Small molecules and flavonoids in leaf extracts of wild hedge mustard (Sisymbrium officinale) by positive-mode LC-MS

Leaves of wild Sisymbrium officinale, a traditional Mediterranean anti-inflammatory herb, were freeze-dried and extracted with water, methanol, ethanol, acetone and chloroform, and the extracts were split into polar and nonpolar phases. These were profiled by reversed-phase liquid chromatography–mass spectrometry in positive ion mode, which captures amino acids, nucleosides, alkaloids and phenolics such as flavonoids. The study sought compounds that might explain the extracts' suppression of nitric oxide production by macrophages, and pointed to flavonoid glycosides.

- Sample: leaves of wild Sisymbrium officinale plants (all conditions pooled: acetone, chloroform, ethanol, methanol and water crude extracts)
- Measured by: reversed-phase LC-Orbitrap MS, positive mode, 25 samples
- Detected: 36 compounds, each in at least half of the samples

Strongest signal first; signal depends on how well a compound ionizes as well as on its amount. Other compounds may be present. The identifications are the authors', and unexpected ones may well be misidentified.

- 2-Hydroxycinnamic acid
- 1-Methyladenine
- Tetramethylpyrazine
- Leucine
- N-Acetylarginine
- 4-Pyridoxic acid
- Tyrosine
- Chromone
- Ornithine
- Proline
- Kuromanin
- 4-Indolecarbaldehyde
- Galangin
- 9-OxoODE
- Leu-Pro
- Diosmetin
- Adenosine
- Trifolin
- Kynurenic acid
- cAMP
- Valylproline
- Kaempferol
- Nicotinic acid
- trans-Zeatin
- D-Carnitine
- Tetrahydro-beta-carboline-3-carboxylic acid
- Isonaringin
- Apigetrin
- Phytosphingosine
- Pyroglutamic acid
- Glutamic acid
- Phenylalanine
- Luteolin 3',7-diglucoside
- Inosine
- trans-3-Indoleacrylic acid
- 2'-O-Methyladenosine

Alongside amino acids and nucleosides, the list holds a range of flavonoids, including galangin, diosmetin, kaempferol, trifolin (a kaempferol galactoside) and apigetrin (apigenin 7-glucoside). The pyrazine alkaloid tetramethylpyrazine ranks high. Identifications are by accurate mass and library matching, so isomeric flavonoid glycosides may not be reliably distinguished.